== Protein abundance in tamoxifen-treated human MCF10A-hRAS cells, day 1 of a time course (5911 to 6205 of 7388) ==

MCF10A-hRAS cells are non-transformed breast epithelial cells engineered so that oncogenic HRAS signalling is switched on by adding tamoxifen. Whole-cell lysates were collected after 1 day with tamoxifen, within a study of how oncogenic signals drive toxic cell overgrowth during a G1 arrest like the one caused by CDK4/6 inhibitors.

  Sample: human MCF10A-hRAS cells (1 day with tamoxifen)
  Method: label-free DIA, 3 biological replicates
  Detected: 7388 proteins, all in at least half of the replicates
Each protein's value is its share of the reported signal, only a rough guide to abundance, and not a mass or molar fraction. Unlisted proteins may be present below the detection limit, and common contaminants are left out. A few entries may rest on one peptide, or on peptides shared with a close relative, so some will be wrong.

Rank	Gene	Protein name	Share (ppm)	Found in
5911	PDSS2	All trans-polyprenyl-diphosphate synthase PDSS2	1.6	3/3
5912	ARRB1	Beta-arrestin-1	1.6	3/3
5913	CRYAB	Alpha-crystallin B chain	1.6	3/3
5914	TAB3	TGF-beta-activated kinase 1 and MAP3K7-binding protein 3	1.6	3/3
5915	INO80E	INO80 complex subunit E	1.6	3/3
5916	SPC25	Kinetochore protein Spc25	1.6	3/3
5917	GRAMD1A	Protein Aster-A	1.6	3/3
5918	SLC23A2	Solute carrier family 23 member 2	1.6	3/3
5919	TBC1D20	TBC1 domain family member 20	1.6	3/3
5920	MSRB2	Methionine-R-sulfoxide reductase B2, mitochondrial	1.6	3/3
5921	MTFR1	Mitochondrial fission regulator 1	1.6	3/3
5922	AKAP11	A-kinase anchor protein 11	1.6	3/3
5923	COMMD3-BMI1	COMMD3-BMI1 readthrough	1.6	3/3
5924	DAP	Death-associated protein 1	1.6	3/3
5925	WWP2	NEDD4-like E3 ubiquitin-protein ligase WWP2	1.6	3/3
5926	SNX16	Sorting nexin-16	1.6	3/3
5927	GNG5	Guanine nucleotide-binding protein G(I)/G(S)/G(O) subunit gamma-5	1.6	3/3
5928	NBR1	Next to BRCA1 gene 1 protein	1.6	3/3
5929	UIMC1	BRCA1-A complex subunit RAP80	1.6	3/3
5930	TSPAN14	Tetraspanin-14	1.6	3/3
5931	NXN	Nucleoredoxin	1.6	3/3
5932	ZHX1	Zinc fingers and homeoboxes protein 1	1.6	3/3
5933	AGR3	Anterior gradient protein 3	1.6	2/3
5934	USP3	Ubiquitin carboxyl-terminal hydrolase 3	1.6	3/3
5935	MRTFA	Myocardin-related transcription factor A	1.6	3/3
5936	RNASEH2B	Ribonuclease H2 subunit B	1.6	3/3
5937	NSMCE4A	Non-structural maintenance of chromosomes element 4 homolog A	1.6	3/3
5938	MON1B	Vacuolar fusion protein MON1 homolog B	1.6	3/3
5939	NTHL1	Endonuclease III-like protein 1	1.6	3/3
5940	TMEM186	Transmembrane protein 186	1.6	3/3
5941	TGFB2	Transforming growth factor beta-2 proprotein	1.6	3/3
5942	REPIN1	DNA-binding protein REPIN1	1.6	3/3
5943	DAXX	Death domain-associated protein 6	1.6	3/3
5944	SPRY2	Protein sprouty homolog 2	1.6	3/3
5945	GINS1	DNA replication complex GINS protein PSF1	1.6	3/3
5946	TTC39C	Tetratricopeptide repeat protein 39C	1.6	3/3
5947	TAX1BP1	Tax1-binding protein 1	1.6	3/3
5948	GSTCD	Glutathione S-transferase C-terminal domain-containing protein	1.6	3/3
5949	RANGRF	Ran guanine nucleotide release factor	1.6	3/3
5950	NME2P1	Putative nucleoside diphosphate kinase	1.6	3/3
5951	ANKRD27	Ankyrin repeat domain-containing protein 27	1.6	3/3
5952	H3BN98	40S ribosomal protein S15a	1.6	3/3
5953	CDH13	Cadherin-13	1.6	3/3
5954	CYB5R2	NADH-cytochrome b5 reductase 2	1.6	3/3
5955	VPS8	Vacuolar protein sorting-associated protein 8 homolog	1.6	3/3
5956	PRMT6	Protein arginine N-methyltransferase 6	1.6	3/3
5957	TGOLN2	Trans-Golgi network integral membrane protein 2	1.6	3/3
5958	APAF1	Apoptotic protease-activating factor 1	1.6	2/3
5959	FBXL6	F-box/LRR-repeat protein 6	1.6	3/3
5960	PHKA2	Phosphorylase b kinase regulatory subunit alpha, liver isoform	1.5	3/3
5961	PDE4D	3',5'-cyclic-AMP phosphodiesterase 4D	1.5	3/3
5962	COX19	Cytochrome c oxidase assembly protein COX19	1.5	3/3
5963	R3HDM1	R3H domain-containing protein 1	1.5	3/3
5964	C5orf24	UPF0461 protein C5orf24	1.5	3/3
5965	KLHL9/KLHL13	Kelch-like protein 9	1.5	3/3
5966	MT-CO1	Cytochrome c oxidase subunit 1	1.5	3/3
5967	GTF2A2	Transcription initiation factor IIA subunit 2	1.5	3/3
5968	AMIGO2	Amphoterin-induced protein 2	1.5	3/3
5969	RGS20	Regulator of G-protein signaling 20	1.5	3/3
5970	CYB561D2	Transmembrane reductase CYB561D2	1.5	3/3
5971	TOMM7	Mitochondrial import receptor subunit TOM7 homolog	1.5	3/3
5972	KIF22	Kinesin-like protein KIF22	1.5	3/3
5973	LYRM2	LYR motif-containing protein 2	1.5	3/3
5974	TAF4	Transcription initiation factor TFIID subunit 4	1.5	3/3
5975	DGKE	Diacylglycerol kinase epsilon	1.5	3/3
5976	IL1R2	Interleukin-1 receptor type 2	1.5	3/3
5977	TINAGL1	Tubulointerstitial nephritis antigen-like	1.5	3/3
5978	AGO1	Protein argonaute-1	1.5	3/3
5979	GSDMA	Gasdermin-A	1.5	3/3
5980	HPGD	15-hydroxyprostaglandin dehydrogenase [NAD(+)]	1.5	3/3
5981	ZNF629	Zinc finger protein 629	1.5	3/3
5982	TUFT1	Tuftelin	1.5	3/3
5983	MT-CYB	Cytochrome b	1.5	3/3
5984	EPG5	Ectopic P granules protein 5 homolog	1.5	3/3
5985	GORASP1	Golgi reassembly-stacking protein 1	1.5	3/3
5986	SCAP	Sterol regulatory element-binding protein cleavage-activating protein	1.5	3/3
5987	CSRP2	Cysteine and glycine-rich protein 2	1.5	3/3
5988	ATG4A	Cysteine protease ATG4A	1.5	3/3
5989	PRELID3B	PRELI domain containing protein 3B	1.5	3/3
5990	MAP3K6	Mitogen-activated protein kinase kinase kinase 6	1.5	3/3
5991	ZFTRAF1	Zinc finger TRAF-type-containing protein 1	1.5	3/3
5992	CCNDBP1	Cyclin-D1-binding protein 1	1.5	3/3
5993	SLC35A3	UDP-N-acetylglucosamine transporter	1.5	3/3
5994	RABL2A/RABL2B	Rab-like protein 2A	1.5	3/3
5995	VPS72	Vacuolar protein sorting-associated protein 72 homolog	1.5	3/3
5996	LARP1B	La-related protein 1B	1.5	3/3
5997	MAPK12	Mitogen-activated protein kinase 12	1.5	3/3
5998	NAA40	N-alpha-acetyltransferase 40	1.5	3/3
5999	SMPD1	Sphingomyelin phosphodiesterase	1.5	3/3
6000	NRBP2	Nuclear receptor-binding protein 2	1.5	3/3
6001	NFKBIE	NF-kappa-B inhibitor epsilon	1.5	3/3
6002	TDP2	Tyrosyl-DNA phosphodiesterase 2	1.5	3/3
6003	CDKN1A	Cyclin-dependent kinase inhibitor 1	1.5	3/3
6004	UBE2J1	Ubiquitin-conjugating enzyme E2 J1	1.5	3/3
6005	ARHGEF4	Rho guanine nucleotide exchange factor 4	1.4	3/3
6006	DPH7	Diphthine methyltransferase	1.4	3/3
6007	NHLRC3	NHL repeat-containing protein 3	1.4	2/3
6008	IP6K1	Inositol hexakisphosphate kinase 1	1.4	3/3
6009	RAB36	Ras-related protein Rab-36	1.4	3/3
6010	HDAC6	Protein deacetylase HDAC6	1.4	3/3
6011	COBLL1	Cordon-bleu protein-like 1	1.4	3/3
6012	CDC42EP1	Cdc42 effector protein 1	1.4	3/3
6013	PIK3CA	Phosphatidylinositol 4,5-bisphosphate 3-kinase catalytic subunit alpha isoform	1.4	3/3
6014	DTNBP1	Dysbindin	1.4	3/3
6015	MAP2K6	Dual specificity mitogen-activated protein kinase kinase 6	1.4	3/3
6016	HMG20B	SWI/SNF-related matrix-associated actin-dependent regulator of chromatin subfamily E member 1-related	1.4	3/3
6017	RAD18	E3 ubiquitin-protein ligase RAD18	1.4	3/3
6018	MPP1	55 kDa erythrocyte membrane protein	1.4	3/3
6019	TMEM181	Transmembrane protein 181	1.4	3/3
6020	PDSS1	All trans-polyprenyl-diphosphate synthase PDSS1	1.4	3/3
6021	NBPF19/NBPF12/NBPF11	NBPF family member NBPF19	1.4	3/3
6022	ARL15	ADP-ribosylation factor-like protein 15	1.4	3/3
6023	NUDT4B	Diphosphoinositol polyphosphate phosphohydrolase NUDT4B	1.4	3/3
6024	TUBGCP6	Gamma-tubulin complex component 6	1.4	3/3
6025	RHBDD1	Rhomboid-related protein 4	1.4	3/3
6026	PHF12	PHD finger protein 12	1.4	3/3
6027	MGAT5	Alpha-1,6-mannosylglycoprotein 6-beta-N-acetylglucosaminyltransferase A	1.4	3/3
6028	TVP23B	Golgi apparatus membrane protein TVP23 homolog B	1.4	3/3
6029	USP12/USP46	Ubiquitin carboxyl-terminal hydrolase 12	1.4	3/3
6030	AMD1	S-adenosylmethionine decarboxylase proenzyme	1.4	3/3
6031	MAP2	Microtubule-associated protein 2	1.4	3/3
6032	MED19	Mediator of RNA polymerase II transcription subunit 19	1.4	3/3
6033	SCYL3	Protein-associating with the carboxyl-terminal domain of ezrin	1.4	3/3
6034	TYW1B/TYW1	S-adenosyl-L-methionine-dependent tRNA 4-demethylwyosine synthase TYW1B	1.4	3/3
6035	EXT2	Exostosin-2	1.4	3/3
6036	POLG2	DNA polymerase subunit gamma-2	1.4	3/3
6037	EPB41L2	Band 4.1-like protein 2	1.4	3/3
6038	SLC11A2	Natural resistance-associated macrophage protein 2	1.4	3/3
6039	TRAF6	TNF receptor-associated factor 6	1.4	3/3
6040	CSNK1E	Casein kinase I isoform epsilon	1.4	3/3
6041	MTFR1L	Mitochondrial fission regulator 1-like	1.4	3/3
6042	MT-ND2	NADH-ubiquinone oxidoreductase chain 2	1.4	3/3
6043	PKIB	cAMP-dependent protein kinase inhibitor beta	1.4	3/3
6044	ZDHHC20	Palmitoyltransferase ZDHHC20	1.4	3/3
6045	ZNF609	Zinc finger protein 609	1.4	3/3
6046	NEURL4	Neuralized-like protein 4	1.4	2/3
6047	TBCEL	Tubulin-specific chaperone cofactor E-like protein	1.4	3/3
6048	TRIT1	tRNA dimethylallyltransferase	1.4	3/3
6049	ACSS1	Acetyl-coenzyme A synthetase 2-like, mitochondrial	1.4	2/3
6050	USP28	Ubiquitin carboxyl-terminal hydrolase 28	1.4	3/3
6051	METTL17	Ribosome assembly protein METTL17, mitochondrial	1.4	3/3
6052	ADGRG6	Adhesion G-protein coupled receptor G6	1.4	3/3
6053	FAP	Prolyl endopeptidase FAP	1.4	3/3
6054	TMEM237	Transmembrane protein 237	1.4	3/3
6055	GGACT	Gamma-glutamylaminecyclotransferase	1.4	3/3
6056	DTL	Denticleless protein homolog	1.3	3/3
6057	SPPL2A	Signal peptide peptidase-like 2A	1.3	2/3
6058	NOCT	Nocturnin	1.3	3/3
6059	PLAU	Urokinase-type plasminogen activator	1.3	3/3
6060	ATF1	Cyclic AMP-dependent transcription factor ATF-1	1.3	3/3
6061	TAGLN3	Transgelin-3	1.3	3/3
6062	SMG6	Telomerase-binding protein EST1A	1.3	3/3
6063	DEF6	Differentially expressed in FDCP 6 homolog	1.3	3/3
6064	ERCC5	DNA excision repair protein ERCC-5	1.3	3/3
6065	TAF10	Transcription initiation factor TFIID subunit 10	1.3	3/3
6066	CLEC16A	Protein CLEC16A	1.3	3/3
6067	SNX15	Sorting nexin-15	1.3	3/3
6068	B4GALT4	Beta-1,4-galactosyltransferase 4	1.3	3/3
6069	KLHL42	Kelch-like protein 42	1.3	3/3
6070	HSP90AA4P	Putative heat shock protein HSP 90-alpha A4	1.3	3/3
6071	REEP6	Receptor expression-enhancing protein 6	1.3	3/3
6072	ITM2C	Integral membrane protein 2C	1.3	3/3
6073	KIRREL1	Kin of IRRE-like protein 1	1.3	3/3
6074	SUZ12	Polycomb protein SUZ12	1.3	3/3
6075	LHFPL2	LHFPL tetraspan subfamily member 2 protein	1.3	3/3
6076	MTO1	Protein MTO1 homolog, mitochondrial	1.3	3/3
6077	SH3TC2	SH3 domain and tetratricopeptide repeat-containing protein 2	1.3	3/3
6078	STAMBPL1	AMSH-like protease	1.3	3/3
6079	CCDC30	Coiled-coil domain-containing protein 30	1.3	3/3
6080	SIRT1	NAD-dependent protein deacetylase sirtuin-1	1.3	3/3
6081	SGSM3	Small G protein signaling modulator 3	1.3	3/3
6082	SC5D	Lathosterol oxidase	1.3	3/3
6083	SPTY2D1	Protein SPT2 homolog	1.3	3/3
6084	POGLUT2	Protein O-glucosyltransferase 2	1.3	3/3
6085	NOMO1	BOS complex subunit NOMO1	1.3	3/3
6086	OSGEPL1	tRNA N6-adenosine threonylcarbamoyltransferase, mitochondrial	1.3	3/3
6087	CD99	CD99 antigen	1.3	3/3
6088	SLC15A4	Solute carrier family 15 member 4	1.3	3/3
6089	UTP23	rRNA-processing protein UTP23 homolog	1.3	3/3
6090	PARS2	Probable proline--tRNA ligase, mitochondrial	1.3	3/3
6091	ARPIN	Arpin	1.3	3/3
6092	TDRD3	Tudor domain-containing protein 3	1.3	3/3
6093	SH3YL1	SH3 domain-containing YSC84-like protein 1	1.3	3/3
6094	EPHX4	Epoxide hydrolase 4	1.3	3/3
6095	POFUT2	GDP-fucose protein O-fucosyltransferase 2	1.3	3/3
6096	TAF1C	TATA box-binding protein-associated factor RNA polymerase I subunit C	1.3	3/3
6097	GRAMD2B	GRAM domain-containing protein 2B	1.3	3/3
6098	LUM	Lumican	1.3	2/3
6099	CENPC	Centromere protein C	1.3	3/3
6100	GPR39	G-protein coupled receptor 39	1.3	3/3
6101	JUND	Transcription factor JunD	1.3	3/3
6102	ZC2HC1A	Zinc finger C2HC domain-containing protein 1A	1.3	3/3
6103	BUD13	BUD13 homolog	1.3	3/3
6104	MYL6B	Myosin light chain 6B	1.3	3/3
6105	HAUS8	HAUS augmin-like complex subunit 8	1.3	3/3
6106	AMPD3	AMP deaminase 3	1.3	3/3
6107	CD58	Lymphocyte function-associated antigen 3	1.3	3/3
6108	NABP2	SOSS complex subunit B1	1.3	3/3
6109	ADCK1	AarF domain-containing protein kinase 1	1.3	3/3
6110	NCALD	Neurocalcin-delta	1.3	3/3
6111	ARHGAP10	Rho GTPase-activating protein 10	1.3	3/3
6112	NR2F2	COUP transcription factor 2	1.3	3/3
6113	UBTD2	Ubiquitin domain-containing protein 2	1.2	3/3
6114	HLA-B	HLA class I histocompatibility antigen, B alpha chain	1.2	3/3
6115	CEP89	Centrosomal protein of 89 kDa	1.2	3/3
6116	DOLPP1	Dolichyldiphosphatase 1	1.2	2/3
6117	DCAF16	DDB1- and CUL4-associated factor 16	1.2	3/3
6118	PCDHB6	Protocadherin beta-6	1.2	3/3
6119	LDAF1	Lipid droplet assembly factor 1	1.2	3/3
6120	CARD6	Caspase recruitment domain-containing protein 6	1.2	3/3
6121	TSR2	Pre-rRNA-processing protein TSR2 homolog	1.2	2/3
6122	FOXA1	Hepatocyte nuclear factor 3-alpha	1.2	3/3
6123	NUDT14	Uridine diphosphate glucose pyrophosphatase NUDT14	1.2	3/3
6124	TRAF3IP2	E3 ubiquitin ligase TRAF3IP2	1.2	3/3
6125	ULBP2	UL16-binding protein 2	1.2	3/3
6126	RAB2B	Ras-related protein Rab-2B	1.2	3/3
6127	TOP3B	DNA topoisomerase 3-beta-1	1.2	3/3
6128	CTDSPL2	CTD small phosphatase-like protein 2	1.2	3/3
6129	PDGFRB	Platelet-derived growth factor receptor beta	1.2	3/3
6130	LDHAL6A	L-lactate dehydrogenase A-like 6A	1.2	3/3
6131	KNSTRN	Small kinetochore-associated protein	1.2	3/3
6132	NABP1	SOSS complex subunit B2	1.2	3/3
6133	COX11	Cytochrome c oxidase assembly protein COX11, mitochondrial	1.2	3/3
6134	SVIP	Small VCP/p97-interacting protein	1.2	3/3
6135	TRIM65	E3 ubiquitin-protein ligase TRIM65	1.2	3/3
6136	FAM169A	Soluble lamin-associated protein of 75 kDa	1.2	3/3
6137	PAN2	PAN2-PAN3 deadenylation complex catalytic subunit PAN2	1.2	3/3
6138	ZNF830	Zinc finger protein 830	1.2	3/3
6139	POPDC1-AS1	Putative uncharacterized protein POPDC1-AS1	1.2	3/3
6140	SLC31A1	High affinity copper uptake protein 1	1.2	3/3
6141	RGP1	RAB6A-GEF complex partner protein 2	1.2	3/3
6142	CERS6	Ceramide synthase 6	1.2	3/3
6143	CEBPZOS	Protein CEBPZOS	1.2	3/3
6144	LAMA4	Laminin subunit alpha-4	1.2	3/3
6145	PCDHA12	Protocadherin alpha-12	1.2	3/3
6146	SLC39A6	Zinc transporter ZIP6	1.2	3/3
6147	ANAPC16	Anaphase-promoting complex subunit 16	1.2	3/3
6148	IFI35	Interferon-induced 35 kDa protein	1.2	3/3
6149	FANCD2	Fanconi anemia group D2 protein	1.2	3/3
6150	HYCC1	Hyccin	1.2	3/3
6151	AP5B1	AP-5 complex subunit beta-1	1.2	3/3
6152	ANTXR2	Anthrax toxin receptor 2	1.2	3/3
6153	ATP8B1	Phospholipid-transporting ATPase IC	1.2	3/3
6154	PARP12	Protein mono-ADP-ribosyltransferase PARP12	1.2	3/3
6155	C6orf89	Bombesin receptor-activated protein C6orf89	1.2	3/3
6156	C2orf76	UPF0538 protein C2orf76	1.2	3/3
6157	SYVN1	E3 ubiquitin-protein ligase synoviolin	1.2	3/3
6158	LRRC58	Leucine-rich repeat-containing protein 58	1.2	3/3
6159	ALG3	Dol-P-Man:Man(5)GlcNAc(2)-PP-Dol alpha-1,3-mannosyltransferase	1.2	3/3
6160	KATNB1	Katanin p80 WD40 repeat-containing subunit B1	1.2	3/3
6161	SLC25A33	Solute carrier family 25 member 33	1.2	3/3
6162	ZFAND2B	AN1-type zinc finger protein 2B	1.2	3/3
6163	HSD3B7	3 beta-hydroxysteroid dehydrogenase type 7	1.2	3/3
6164	ABCC4	ATP-binding cassette sub-family C member 4	1.2	3/3
6165	PLPP2	Phospholipid phosphatase 2	1.2	3/3
6166	TRPM7	Transient receptor potential cation channel subfamily M member 7	1.2	3/3
6167	NTAN1	Protein N-terminal asparagine amidohydrolase	1.2	3/3
6168	CHPF	Chondroitin sulfate synthase 2	1.2	3/3
6169	NCOA6	Nuclear receptor coactivator 6	1.2	3/3
6170	AP1S2	AP complex subunit sigma	1.2	3/3
6171	TRUB2	Pseudouridylate synthase TRUB2, mitochondrial	1.2	3/3
6172	PAN3	PAN2-PAN3 deadenylation complex subunit PAN3	1.2	3/3
6173	NSUN6	tRNA (cytosine(72)-C(5))-methyltransferase NSUN6	1.2	3/3
6174	DHX35	Probable ATP-dependent RNA helicase DHX35	1.2	3/3
6175	KLF16	Krueppel-like factor 16	1.2	3/3
6176	RNASEH2C	Ribonuclease H2 subunit C	1.1	3/3
6177	IFT46	Intraflagellar transport protein 46 homolog	1.1	3/3
6178	CCDC88C	Protein Daple	1.1	3/3
6179	MTARC2	Mitochondrial amidoxime reducing component 2	1.1	3/3
6180	IFT20	Intraflagellar transport protein 20 homolog	1.1	3/3
6181	CHAF1B	Chromatin assembly factor 1 subunit B	1.1	3/3
6182	GPCPD1	Glycerophosphocholine phosphodiesterase GPCPD1	1.1	3/3
6183	UBB	Polyubiquitin-B	1.1	3/3
6184	NHEJ1	Non-homologous end-joining factor 1	1.1	3/3
6185	TP53I11	Tumor protein p53-inducible protein 11	1.1	3/3
6186	ADARB1	Double-stranded RNA-specific editase 1	1.1	3/3
6187	OFD1	Centriole and centriolar satellite protein OFD1	1.1	3/3
6188	SPIRE1	Protein spire homolog 1	1.1	3/3
6189	CNBP	CCHC-type zinc finger nucleic acid binding protein	1.1	3/3
6190	SPATA33	Spermatogenesis-associated protein 33	1.1	3/3
6191	ING2	Inhibitor of growth protein 2	1.1	3/3
6192	TWSG1	Twisted gastrulation protein homolog 1	1.1	3/3
6193	POLR2F	DNA-directed RNA polymerases I, II, and III subunit RPABC2	1.1	3/3
6194	TRPT1	tRNA 2'-phosphotransferase 1	1.1	3/3
6195	RAB3A	Ras-related protein Rab-3A	1.1	3/3
6196	PGM2L1	Glucose 1,6-bisphosphate synthase	1.1	3/3
6197	MPP7	MAGUK p55 subfamily member 7	1.1	3/3
6198	TCEAL3	Transcription elongation factor A protein-like 3	1.1	3/3
6199	NUDT3	Diphosphoinositol polyphosphate phosphohydrolase 1	1.1	3/3
6200	HIRIP3	HIRA-interacting protein 3	1.1	3/3
6201	PXMP4	Peroxisomal membrane protein 4	1.1	3/3
6202	H6PD	GDH/6PGL endoplasmic bifunctional protein	1.1	3/3
6203	RSBN1	Lysine-specific demethylase 9	1.1	3/3
6204	PRDM10	PR domain zinc finger protein 10	1.1	3/3
6205	SNX30	Sorting nexin-30	1.1	3/3